# Homo sapiens SLC16A1 – Monocarboxylate transporter 1 (entries 1 to 253 of 1014)

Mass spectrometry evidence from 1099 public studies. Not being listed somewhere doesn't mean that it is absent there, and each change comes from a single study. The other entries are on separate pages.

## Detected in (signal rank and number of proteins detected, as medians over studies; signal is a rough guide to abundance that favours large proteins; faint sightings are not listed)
- HEK293T cells (Homo sapiens with Severe acute respiratory syndrome coronavirus 2)	#230 of 5200 (1 study)
- OV231 cells	#310 of 7200 (1 study)
- placental villi	#240 of 3200 (1 study)
- ERα-CALUX cells	#350 of 4700 (1 study)
- blastocyst	#410 of 5800 (1 study)
- 1411H cells	#260 of 2100 (1 study)
- PEO1 cells	#450 of 6300 (1 study)
- differentiated neural progenitor cells	#440 of 5900 (1 study)
- iPSC-derived cardiac cells	#550 of 6800 (1 study)
- hESC-derived organoids	#590 of 7200 (1 study)
- ACH-3P cells	#360 of 2600 (1 study)
- hepatic progenitor cells	#420 of 3400 (1 study)
- induced hepatocytes	#550 of 5900 (1 study)
- skeletal muscle organoids	#230 of 920 (1 study)
- blood	#470 of 3400 (1 study)
- NT2-D1 cells	#570 of 4800 (1 study)
- KM12SM cells	#680 of 6700 (1 study)
- induced pluripotent stem cells	#710 of 7000 (20 studies, middle half 500 to 790)
- N/TERT-1 keratinocytes	#700 of 6900 (1 study)
- T-REx-293 cells	#740 of 7100 (2 studies, 680 to 800)
- KM12 cells	#680 of 5500 (2 studies, 540 to 820)
- BT40 cells	#640 of 4600 (1 study)
- BLM cells	#830 of 7700 (1 study)
- KM12C cells	#780 of 6800 (1 study)
- JJN-3 cells	#880 of 8400 (1 study)
- BeWo b30 cells	#620 of 4000 (1 study)
- ReN-derived astrocytes	#470 of 2300 (1 study)
- UPMM3 cells	#560 of 3200 (1 study)
- iPSC-derived cardiomyocytes	#560 of 3300 (7 studies, 310 to 1700)
- iPSC-derived retinal pigment epithelium	#860 of 7600 (1 study)
- OV81.2 cells	#840 of 7200 (1 study)
- SK-MEL-147 cells	#890 of 8000 (1 study)
- Expi293F cells	#590 of 3400 (1 study)
- pluripotent stem cells	#770 of 5600 (1 study)
- enteroids	#810 of 6300 (1 study)
- patient-derived tumoroids	#840 of 6600 (1 study)
- placental villi (Homo sapiens with Zika virus)	#590 of 3200 (1 study)
- iPSC-derived cardioids	#700 of 4600 (1 study)
- Flp-In T-REx 293 cells	#960 of 8300 (1 study)
- embryonic stem cells	#890 of 7100 (6 studies, 510 to 1600)
- HCC38 cells	#330 of 960 (1 study)
- HFE145 cells	#520 of 2400 (1 study)
- RCC4 cells	#850 of 6300 (1 study)
- hepatocyte-like cells	#620 of 3300 (1 study)
- A375R cells	#820 of 5600 (1 study)
- HD-MB03 cells	#720 of 4300 (2 studies, 690 to 760)
- neuroblastoma cells	#690 of 3800 (1 study)
- LS180 cells	#1200 of 11000 (1 study)
- iPSC-derived cardiomyocyte differentiation culture	#760 of 4400 (1 study)
- HEK293 cells	#900 of 6000 (46 studies, middle half 630 to 1200)
- soleus muscle	#800 of 4700 (2 studies, 630 to 960)
- muscle-tendon tissue	#660 of 3000 (1 study)
- H4 neuroglioma cells	#720 of 3500 (1 study)
- pancreatic cancer cells	#970 of 6300 (3 studies, 880 to 2600)
- iPSC-derived midbrain progenitor cells	#1000 of 6700 (1 study)
- telencephalic organoids	#940 of 5900 (1 study)
- H460 cells	#860 of 4800 (2 studies, 620 to 1100)
- ChiPS4 cells	#780 of 3900 (1 study)
- intestinal epithelial cell monolayers	#930 of 5500 (1 study)
- NCI-H23 cells	#920 of 5400 (2 studies, 860 to 990)
- proximal tubular epithelial cells	#1000 of 6400 (1 study)
- hepatic stellate cells	#1000 of 6400 (1 study)
- Huh7 cells (Homo sapiens with SARS coronavirus)	#1000 of 6500 (1 study)
- SEM cells	#1200 of 8100 (1 study)
- NUGC-4 cells	#630 of 2300 (1 study)
- MKN45 cells	#640 of 2400 (1 study)
- PC-3 and PC-3M cells	#670 of 2600 (1 study)
- type 1 skeletal muscle fibers	#570 of 1900 (1 study)
- HGEK-16 gingival keratinocytes	#730 of 3100 (1 study)
- SW480 and SW620 cells	#800 of 3700 (1 study)
- red blood cells	#310 of 550 (1 study)
- cultured cancer cells	#1200 of 8300 (1 study)
- placenta barrier model	#1100 of 7000 (1 study)
- HEK293A cells	#880 of 4400 (1 study)
- NCI-H1975 cells	#990 of 5500 (2 studies, 630 to 1400)
- iPS cells	#780 of 3400 (5 studies, 560 to 1000)
- SW480 cells	#1100 of 6700 (8 studies, middle half 830 to 1400)
- granulosa cells	#860 of 4000 (4 studies, 440 to 990)
- HEK293T cells	#980 of 5300 (44 studies, middle half 720 to 1400)
- A431 cells	#1100 of 6200 (4 studies, 200 to 1900)
- BT-549 cells	#1100 of 7000 (3 studies, 1100 to 3800)
- heart	#900 of 4200 (3 studies, 750 to 2400)
- CuFi-5 cells	#840 of 3700 (1 study)
- NLF cells	#840 of 3600 (1 study)
- melanoma cells	#1200 of 7400 (1 study)
- iPSC-derived skeletal muscle cells	#480 of 1200 (1 study)
- PLB-985 cells	#1100 of 5900 (1 study)
- Hs 578T cells	#1100 of 5800 (1 study)
- KG-1 cells	#1100 of 6000 (1 study)
- H226 cells	#800 of 3100 (1 study)
- MCF10A cells	#1100 of 6000 (8 studies, middle half 760 to 1500)
- cardiac microtissue	#820 of 3300 (1 study)
- BxPC-3 cells	#830 of 3300 (3 studies, 820 to 1100)
- KG-1a cells	#1100 of 6000 (1 study)
- Huh7 xenograft tumor (Homo sapiens with Mus musculus)	#950 of 4400 (1 study)
- glioma stem cells	#1300 of 8500 (2 studies, 1300 to 1400)
- SK-N-BE(2) cells (Homo sapiens with Human alphaherpesvirus 3)	#1100 of 5600 (1 study)
- HGEK-16 gingival keratinocytes (Homo sapiens with Aggregatibacter aphrophilus)	#840 of 3300 (1 study)
- LGG275 astrocytoma cells	#1100 of 5300 (1 study)
- SW48 cells	#860 of 3400 (1 study)
- infected red blood cells (Plasmodium falciparum with Homo sapiens)	#640 of 1900 (1 study)
- SW620 cells	#1200 of 6500 (5 studies, 850 to 1600)
- retina	#950 of 4100 (2 studies, 770 to 1100)
- iPSC-derived astrocytes (Homo sapiens with JC polyomavirus)	#1300 of 7600 (1 study)
- UPMD2 cells	#840 of 3200 (1 study)
- HGEK-16 gingival keratinocytes (Homo sapiens with Aggregatibacter aphrophilus with Aggregatibacter actinomycetemcomitans)	#860 of 3300 (1 study)
- RS4;11 cells	#1100 of 5800 (1 study)
- MDA-MB-435 cells	#670 of 2000 (1 study)
- OVCAR-3 cells	#1300 of 7300 (3 studies, 420 to 1800)
- A1847 cells	#1000 of 4400 (1 study)
- GSC456 glioblastoma stem cells	#1300 of 7000 (1 study)
- HT-1080 cells	#1100 of 5000 (5 studies, 830 to 2200)
- DLD-1 cells	#950 of 3800 (9 studies, middle half 650 to 1200)
- HepG2 cells	#1200 of 6000 (20 studies, middle half 820 to 1700)
- glioblastoma stem cells	#840 of 2900 (2 studies, 790 to 880)
- SU-DIPGXIII cells	#790 of 2600 (1 study)
- lentoid bodies	#1400 of 8700 (1 study)
- DKFZ-BT40 cells	#1200 of 5600 (1 study)
- SiHa cells (Homo sapiens with Human papillomavirus type 16)	#970 of 3900 (1 study)
- interventricular septum	#1200 of 5400 (1 study)
- olfactory bulb	#910 of 3300 (1 study)
- bronchial epithelial cells	#1100 of 4600 (2 studies, 890 to 1200)
- Kasumi-1 cells	#1100 of 4500 (3 studies, 230 to 1300)
- HMEC-1 cells	#910 of 3300 (1 study)
- sperm	#1100 of 4500 (6 studies, 890 to 1400)
- ECRF24 cells	#910 of 3300 (1 study)
- UPMM2 cells	#870 of 3000 (1 study)
- K562 cells	#1200 of 5900 (23 studies, middle half 730 to 1900)
- intracellular in epithelial cells (Pseudomonas aeruginosa with Homo sapiens)	#1000 of 4200 (1 study)
- 143B cells	#1100 of 4500 (1 study)
- KM12L4a cells	#1200 of 5600 (1 study)
- type 2 skeletal muscle fibers	#700 of 1900 (1 study)
- colon submucosa/wall	#880 of 3000 (1 study)
- endothelial colony forming cells	#1500 of 8300 (1 study)
- colorectal cancer organoids	#1100 of 4600 (4 studies, 790 to 1700)
- HBEC3-KT cells	#1100 of 4600 (1 study)
- NB4 cells	#1300 of 6000 (1 study)
- LNCaP AI cells	#1300 of 6700 (1 study)
- MEL202 R625G-DEG cells	#1500 of 7900 (1 study)
- prostate cancer cells	#1500 of 8400 (2 studies, 1100 to 1900)
- SCC13 cells	#1100 of 4400 (1 study)
- HGEK-16 gingival keratinocytes (Homo sapiens with Aggregatibacter actinomycetemcomitans)	#960 of 3300 (1 study)
- Ishikawa cells	#1200 of 5400 (2 studies, 1200 to 1300)
- HEL cells	#1200 of 5500 (1 study)
- SW1463 cells	#1600 of 8600 (1 study)
- liver sinusoidal endothelial cells	#1400 of 6800 (1 study)
- IMR-90 cells	#1500 of 7500 (1 study)
- BE(2)-C cells	#1300 of 5400 (2 studies, 880 to 1600)
- kidney endothelial cells	#1600 of 8500 (1 study)
- OE33 cells	#1200 of 4600 (2 studies, 1000 to 1300)
- iPSC-derived astrocytes	#1400 of 6800 (4 studies, 890 to 1900)
- trophectoderm-like cells	#1600 of 8600 (1 study)
- right atrial appendage	#1100 of 3900 (1 study)
- brain endothelial cells	#1600 of 8500 (1 study)
- LNCaP cells	#1300 of 6000 (7 studies, 640 to 3700)
- Caki-1 cells	#1000 of 3400 (1 study)
- SCC-25 cells	#1000 of 3300 (1 study)
- cerebral organoids	#1400 of 6500 (6 studies, 880 to 4100)
- NBL-S cells	#1100 of 3900 (1 study)
- neural stem cells	#1600 of 8400 (2 studies, 640 to 2600)
- aortic smooth muscle cells	#1300 of 5300 (1 study)
- gastric cancer cell lines	#1500 of 7500 (1 study)
- heart left ventricle	#1300 of 5500 (3 studies, 1200 to 1400)
- HepAD38 cells	#1200 of 4400 (1 study)
- A375 cells	#1400 of 5800 (13 studies, middle half 1000 to 1900)
- CD4+ CAR-T cells	#1300 of 5100 (1 study)
- U-87 MG cells	#1600 of 7400 (3 studies, 210 to 2600)
- QH cells	#1100 of 3500 (1 study)
- HPDE cells	#910 of 2500 (1 study)
- iPSC-derived myoblasts	#1400 of 5700 (1 study)
- glioblastoma tumor	#1000 of 3100 (1 study)
- OECM-1 cells	#1500 of 6700 (1 study)
- blood outgrowth endothelial cells	#1700 of 8300 (1 study)
- trophoblast stem cells	#1300 of 5200 (2 studies, 950 to 1700)
- 451Lu cells	#1200 of 4000 (1 study)
- neural stem cell spheroids	#950 of 2600 (1 study)
- LPS141 cells	#1500 of 6600 (1 study)
- HCT-15 cells	#1400 of 5900 (2 studies, 740 to 2100)
- HUVEC	#1500 of 6300 (6 studies, 610 to 3000)
- ARPE-19 cells	#1500 of 6600 (2 studies, 1200 to 1800)
- H1944 cells	#960 of 2700 (1 study)
- metastatic pancreatic ductal adenocarcinoma tumor	#1600 of 7000 (1 study)
- stem cell-derived cardiomyocyte aggregates	#1200 of 4000 (1 study)
- imBMEP-A cells	#1100 of 3500 (1 study)
- CCRF-CEM cells	#1100 of 3600 (1 study)
- ovarian clear cell carcinoma cells	#1500 of 6100 (1 study)
- SK-N-BE(2)-C cells	#1300 of 4700 (1 study)
- RD cells	#1700 of 7700 (2 studies, 1500 to 1800)
- MIA PaCa-2 cells	#1400 of 5600 (10 studies, middle half 850 to 1700)
- C3A cells	#1100 of 3400 (1 study)
- amnion	#890 of 2100 (1 study)
- pluripotent stem cell-derived neurons	#1200 of 4100 (1 study)
- HL-60 cells	#1400 of 5500 (4 studies, 630 to 2900)
- PEER cells	#1100 of 3400 (1 study)
- 2102Ep cells	#1100 of 3200 (1 study)
- 92-1 cells	#1100 of 2900 (1 study)
- SKOV3-IP1 cells	#1500 of 6300 (1 study)
- amniotic fluid cells	#1000 of 2700 (1 study)
- OCI-AML5 cells	#1500 of 5900 (1 study)
- HAP1 cells	#1600 of 7000 (12 studies, middle half 1200 to 2000)
- U937 cells	#1400 of 5400 (6 studies, 570 to 2500)
- HBLAK cells	#970 of 2400 (1 study)
- neural progenitor cells	#1700 of 7300 (3 studies, 1100 to 2900)
- induced neurons	#1500 of 5900 (5 studies, 920 to 2000)
- ACHN cells	#1200 of 3400 (1 study)
- A549-ACE2 cells	#1500 of 5700 (3 studies, 1500 to 3600)
- bronchial epithelial cells (Homo sapiens with Severe acute respiratory syndrome-related coronavirus)	#1500 of 5400 (1 study)
- BT-20 cells	#1800 of 8100 (1 study)
- craniopharyngioma	#1500 of 5300 (1 study)
- HCT116 cells	#1500 of 5400 (32 studies, middle half 1100 to 1700)
- VCaP cells	#1600 of 6300 (2 studies, 1300 to 1900)
- myotubes	#1200 of 3700 (2 studies, 1200 to 1300)
- PSN1 cells	#1900 of 8900 (1 study)
- left ventricle	#1400 of 5000 (5 studies, 700 to 1900)
- T24 cells	#1600 of 6400 (2 studies, 1000 to 2200)
- Caco-2 cells	#1400 of 4500 (5 studies, 900 to 2600)
- lung endothelial cells	#1900 of 8500 (1 study)
- H1299 cells	#1700 of 7300 (3 studies, 470 to 2700)
- jejunal enteroids	#1700 of 6700 (1 study)
- SD-1 cells	#1500 of 5700 (1 study)
- ME-1 cells	#1500 of 5800 (1 study)
- A431/CCKBR cells	#1200 of 3500 (1 study)
- PC-3 cells	#1600 of 5800 (10 studies, middle half 1200 to 1800)
- iPSC-derived neuronal cells	#1800 of 7600 (1 study)
- H1975 cells	#1100 of 3000 (1 study)
- cardiac endothelial cells	#1900 of 8400 (1 study)
- Ramos cells	#1400 of 4500 (5 studies, 560 to 3100)
- NCI-H838 cells	#1200 of 3100 (1 study)
- HEL92.1.7 cells	#1600 of 5800 (1 study)
- MOLM-13 cells	#1800 of 7600 (2 studies, 1500 to 2100)
- UT-7 cells	#1600 of 5900 (1 study)
- SK-MEL-2 cells	#1700 of 6600 (1 study)
- A549-ACE2 cells (Homo sapiens with Severe acute respiratory syndrome-related coronavirus)	#1600 of 5700 (1 study)
- pancreatic stellate cells	#1400 of 4200 (1 study)
- JeKo-1 cells	#1600 of 5500 (1 study)
- RH36 cells	#1400 of 4300 (1 study)
- glioblastoma primary cells	#1200 of 3200 (1 study)
- limbal epithelial stem cells	#1300 of 4100 (1 study)
- HFF-1 cells	#1800 of 7200 (2 studies, 1300 to 2200)
- P12-ICHIKAWA cells	#1200 of 3300 (1 study)
- RKO cells	#1600 of 5600 (8 studies, middle half 1300 to 2700)
- EOL-1 cells	#1600 of 5900 (1 study)
- HSB-2 cells	#1200 of 3300 (1 study)
- HaCaT cells	#1800 of 7100 (4 studies, 1400 to 2100)
- NUGC cells	#1000 of 2200 (1 study)
- Jurkat cells	#1700 of 6300 (16 studies, middle half 1300 to 2100)
- Huh7 cells	#1800 of 7200 (11 studies, middle half 1300 to 2200)
- kidney organoids	#1300 of 3500 (1 study)
- MNT-1 cells	#1600 of 5800 (2 studies, 1500 to 1800)
- differentiated neurons	#1200 of 3200 (1 study)
- hippocampus	#1400 of 4200 (3 studies, 1100 to 2600)
- right ventricle myocardium	#1100 of 2600 (1 study)
- 3D bone model	#1200 of 3300 (1 study)